26S proteasome non-ATPase regulatory subunit 11 (XP_020923109.1), Sus scrofa

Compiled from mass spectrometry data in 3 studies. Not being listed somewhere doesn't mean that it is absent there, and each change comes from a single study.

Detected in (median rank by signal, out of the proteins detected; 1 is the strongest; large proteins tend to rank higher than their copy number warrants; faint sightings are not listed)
skeletal muscle; rank 760 of 1800 (2 studies, 700 to 830)
skeletal muscle (thigh); rank 770 of 1700 (1 study)
muscle satellite cells; rank 980 of 2700 (1 study)
heart; rank 850 of 1700 (1 study)
biceps femoris muscle; rank 620 of 910 (1 study)
skeletal muscle (upper arm); rank 820 of 1600 (1 study)
triceps brachii muscle; rank 650 of 950 (1 study)